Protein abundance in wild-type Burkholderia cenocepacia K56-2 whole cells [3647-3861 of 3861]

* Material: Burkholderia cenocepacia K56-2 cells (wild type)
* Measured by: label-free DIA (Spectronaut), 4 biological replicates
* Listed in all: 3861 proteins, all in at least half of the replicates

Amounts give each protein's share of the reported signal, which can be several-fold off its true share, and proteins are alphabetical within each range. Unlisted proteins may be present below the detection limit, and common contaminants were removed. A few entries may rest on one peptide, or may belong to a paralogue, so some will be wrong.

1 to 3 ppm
* 443592665 – disulfide bond corrector protein DsbC
* 443599096 – putative lipoprotein
* 443601884 – LysR substrate binding domain protein
* B4E580 – ABC transporter, ATP-binding protein
* B4E5L3 – NADH-ubiquinone/plastoquinone oxidoreductase chain 6
* B4E5N3 – CDP-diacylglycerol-serine O-phosphatidyltransferase
* B4E5Q2 – efflux ABC transporter, permease protein
* B4E661 – alcohol dehydrogenase, iron-dependent
* B4E664 – LysR substrate binding domain protein
* B4E682 – phage-like baseplate assembly protein
* B4E693 – LysR substrate binding domain protein
* B4E6K9 – transmembrane regulator PrtR
* B4E6R7 – type VI secretion protein, VC_A0110 family
* B4E6T0 – peptidase family M1
* B4E6X4 – acid phosphatase AcpA
* B4E711 – CHASE2 domain protein
* B4E721 – fusaric acid resistance family protein
* B4E738 – alpha,alpha-trehalose-phosphate synthase (UDP-forming)
* B4E7V0 – ABC transporter, permease protein
* B4E7V1 – phospholipase, patatin family
* B4E828 – type II secretion system F domain protein
* B4E848 – ABC transporter, substrate-binding protein, aliphatic sulfonates family
* B4E8L5 – flagellar rod assembly protein/muramidase FlgJ
* B4E8R1 – Thioesterase superfamily protein
* B4E8R7 – putative permease
* B4E8Z2 – stearoyl-CoA 9-desaturase
* B4E8Z3 – transporter, small conductance mechanosensitive ion channel MscS family protein
* B4E916 – FAD dependent oxidoreductase
* B4E928 – Exported protein
* B4E9D6 – oxidoreductase, zinc-binding dehydrogenase family protein
* B4E9J7 – D-arabinitol 4-dehydrogenase, partial
* B4E9P7 – Membrane protein
* B4E9R9 – CoA-transferase family III protein
* B4EA14 – GHKL domain protein
* B4EAK0 – Membrane protein
* B4EAN7 – glucose/sorbosone dehydrogenase
* B4EAU8 – beta-ketoacyl synthase domain protein, partial
* B4EAZ2 – putative membrane protein
* B4EB16 – multidrug resistance protein, SMR family
* B4EBB6 – SIS domain protein
* B4EBF7 – apolipoprotein N-acyltransferase
* B4EBI7 – transporter, small conductance mechanosensitive ion channel MscS family protein
* B4EBQ7 – chloride transporter, ClC family
* B4EBV8 – Phage tail assembly chaperone
* B4EC53 – DnaJ homologue subfamily C member 28 conserved domain-containing protein
* B4EC86 – NUDIX-type nucleoside diphosphatase, YffH/AdpP family
* B4EC91 – LysR substrate binding domain protein
* B4ECP5 – cardiolipin synthetase
* B4ECQ1 – transporter, major facilitator family protein
* B4ECR6 – acetyltransferase, GNAT family
* B4ECW5 – transporter, major facilitator family protein
* B4ECX7 – PF10932 family protein
* B4ECX8 – FAD binding domain protein
* B4ED77 – UDP-2,3-diacylglucosamine hydrolase
* B4EDE4 – Uncharacterized protein
* B4EDJ0 – TonB-dependent siderophore receptor
* B4EDR9 – AP endonuclease, family 2 domain protein
* B4EDX8 – alpha/beta hydrolase family protein
* B4EE10 – putative glycolate oxidase, subunit GlcD
* B4EEB9 – Twitching motility protein PilT
* B4EEF9 – LysR substrate binding domain protein
* B4EEQ2 – sigma-70, region 4
* B4EER9 – proton-translocating NADH-quinone oxidoreductase, chain N
* B4EES0 – NADH dehydrogenase subunit M
* B4EEX5 – LysR substrate binding domain protein
* B4EFE6 – transcriptional regulator, GntR family
* B4EFF5 – FAD dependent oxidoreductase domain protein
* B4EFP1 – Hypothetical phage protein
* B4EFR4 – PF07120 family protein
* B4EFS9 – 2-hydroxymuconic semialdehyde dehydrogenase
* B4EFV8 – GHKL domain protein
* B4EFX6 – ribonuclease, T2 family
* B4EG03 – LysR substrate binding domain protein
* B4EG06 – Membrane protein
* B4EG73 – chitinase class I domain protein
* B4EG81 – LysR substrate binding domain protein
* B4EGA6 – NMT1/THI5-like protein
* B4EGE7 – copper resistance protein CopC
* B4EGL2 – peptidylprolyl isomerase
* B4EGN4 – GHKL domain protein
* B4EGR6 – diguanylate cyclase (GGDEF) domain protein
* B4EGV6 – LysR substrate binding domain protein
* B4EGY8 – amidohydrolase family protein
* B4EH68 – DNA-binding helix-turn-helix protein
* B4EH69 – NmrA domain protein
* B4EHB6 – Uncharacterized protein
* B4EHD4 – Sel1 repeat protein
* B4EHD7 – DNA polymerase domain protein
* B4EHF0 – LysR substrate binding domain protein
* B4EHF2 – FAH family protein
* B4EHG6 – ABC transporter, quaternary amine uptake transporter family, substrate-binding protein
* B4EHT4 – ABC transporter, permease protein
* B4EHU7 – DEAD/H associated
* B4EHV0 – ANTAR domain protein
* B4EHW6 – DUF4865 family protein
* B4EHZ3 – lipoprotein releasing system, transmembrane protein, LolC/E family
* B4EHZ6 – NUDIX domain protein
* B4EIC1 – Amino acid--[acyl-carrier-protein] ligase
* B4EIC9 – alanine dehydrogenase
* B4EIJ1 – DNA-binding helix-turn-helix protein
* B4EIN1 – transporter, small conductance mechanosensitive ion channel MscS family protein
* B4EIT7 – PIN domain protein
* B4EJ09 – Exported protein
* B4EJ47 – phosphonoacetate hydrolase
* B4EJ99 – PF07364 family protein
* B4EJD9 – agmatinase
* B4EJJ6 – BON domain protein
* B4EJL0 – HNH endonuclease domain protein
* B4EJP9 – Membrane protein
* B4EJS5 – DJ-1/PfpI family protein
* B4EJU5 – beta-lactamase
* B4EK15 – Bacteriocin-protection protein
* B4EK94 – putative cyclase
* B4EKB7 – penicillin-binding protein, 1A family
* B4EKF9 – bacterial cytochrome ubiquinol oxidase
* B4EKS4 – alanine-glyoxylate amino-transferase
* B4EKV3 – acetyltransferase, GNAT family
* B4EKZ1 – SNARE-like domain protein
* B4EL52 – arabinose-binding domain of AraC transcription regulator, N-terminal domain protein
* B4ELD4 – oxidoreductase alpha (molybdopterin) subunit
* B4ELF6 – GHKL domain protein
* B4ELN7 – acetyltransferase, GNAT family
* B4ELP8 – alpha/beta hydrolase family protein
* B4ELX6 – putative metal-dependent hydrolase
* B4EMB3 – KR domain protein
* B4EMC8 – outer membrane efflux protein
* B4EMJ9 – Phosphomevalonate dehydratase small subunit-like domain-containing protein
* B4EMM1 – transporter, CPA2 domain protein
* B4EMR7 – transcriptional regulator, LuxR family
* B4EMT3 – LysR substrate binding domain protein
* B4EMU6 – Exported protein
* B4EMY3 – glycosyltransferase, group 1 family protein
* B4EMY7 – DNA-binding helix-turn-helix protein
* B4EN49 – Membrane protein
* B4EN58 – KR domain protein
* B4EN82 – transcriptional regulatory protein, C-terminal domain protein
* B4ENA3 – aldose 1-epimerase
* B4END6 – haloacid dehalogenase, type II
* B4ENY1 – heavy metal sensor kinase
* B4EPA2 – oxoglutarate dehydrogenase (succinyl-transferring)
* B4EPA3 – Bkd operon transcriptional regulator
* B4EPH4 – LysR substrate binding domain protein
* B4EPJ8 – ABC transporter, ATP-binding protein
* B4EPQ1 – LysR substrate binding domain protein
* B4EPT3 – squalene-hopene cyclase, partial
* B4EPU2 – LysR substrate binding domain protein
* B4EPV2 – flavin reductase
* B4EPW8 – putative membrane protein
* B4EQ01 – response regulator receiver domain protein
* B4EQF1 – metallo-beta-lactamase domain protein
* B4EQQ0 – PF06666 family protein
* BCAL0859 – Putative hydrolase
* BCAL1091 – ABC transporter membrane protein
* BCAL1393 – Putative membrane protein
* BCAL1735 – LuxR superfamily regulatory protein
* BCAL2191 – Putative membrane protein
* BCAL2267 – Uncharacterized protein
* BCAM0936 – Putative MscS mechanosensitive ion channel
* BCAM1380 – GntR family regulatory protein
* BCAM2037 – Putative [2Fe-2S]-binding protein
* BceJ2315_40370 – Putative hydro-lyase BceJ2315_40370
* bcsA – Putative cellulose synthase catalytic subunit
* fdnG – Formate dehydrogenase, major subunit
* fliK – Putative flagellar hook-length control protein FliK
* hpaG – Putative 5-carboxymethyl-2-hydroxymuconate delta-isomerase
* kdpD – Two-component regulatory system, sensor kinase protein
* msbA – Lipid A export ATP-binding/permease protein MsbA
* xdhB – Putative xanthine dehydrogenase large subunit

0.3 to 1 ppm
* B4E6C0 – putative Na+/H+ antiporter
* B4E6H5 – diguanylate cyclase (GGDEF) domain protein
* B4E8A0 – Hypothetical phage protein
* B4E9L3 – LysR substrate binding domain protein
* B4EA35 – alpha/beta hydrolase family protein
* B4EBA7 – class II aldolase/adducin N-terminal domain protein
* B4EBE2 – ABC transporter transmembrane region
* B4EC38 – PF06181 family protein
* B4EC88 – enoyl-CoA hydratase/isomerase family protein
* B4ED05 – diguanylate cyclase (GGDEF) domain protein
* B4EDG1 – WcbC protein
* B4EFF7 – PF07007 family protein
* B4EFM4 – ribonuclease BN-like family protein
* B4EGH1 – DNA-binding helix-turn-helix protein
* B4EGP9 – alpha/beta hydrolase family protein
* B4EGQ6 – methylmalonate-semialdehyde dehydrogenase (acylating)
* B4EHT5 – ABC transporter, permease protein
* B4EIF1 – oxidoreductase, zinc-binding dehydrogenase family protein
* B4EIL7 – GHKL domain protein
* B4EIR4 – GHKL domain protein
* B4EIT1 – NAD(P)H dehydrogenase (quinone)
* B4EIW7 – GHKL domain protein
* B4EK31 – MarR family protein
* B4EKZ9 – amino acid/peptide transporter
* B4EL15 – LysR substrate binding domain protein
* B4EL43 – histidine kinase dimerization/phosphoacceptor domain protein
* B4ELG1 – Giant cable pilus chaperone protein
* B4ELN2 – 3-beta hydroxysteroid dehydrogenase/isomerase family protein
* B4EM32 – SnoaL-like domain-containing protein
* B4EM82 – type III restriction enzyme, res subunit
* B4ENC2 – putative dihydroxy-acid dehydratase
* B4ENI1 – KR domain protein
* B4EPC2 – pyridine nucleotide-disulfide oxidoreductase
* B4EPL3 – amidohydrolase family protein
* B4EPP5 – glycine betaine/L-proline transport ATP binding subunit
* B4EQ08 – transporter, dicarboxylate/amino acid:cation Na+/H+ symporter family protein
* B4EQA0 – response regulator receiver domain protein
* B4EQA1 – YadA-like C-terminal domain protein
* B4EQB7 – FAS1-like dehydratase domain-containing protein
* BCAL2746 – Putative citrate synthase
* flgA – Putative flagellar basal body P-ring formation protein FlgA

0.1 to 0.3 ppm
* 443591733 – hypothetical protein BURCENK562V_0422
* B4E8B3 – beta-glucosidase
* B4EMC6 – HlyD family secretion protein
* B4EQ86 – 2Fe-2S iron-sulfur cluster-binding domain protein
* B4EQ91 – ABC transporter, solute-binding protein

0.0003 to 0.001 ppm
* B4EKG0 – cytochrome d ubiquinol oxidase, subunit II-like protein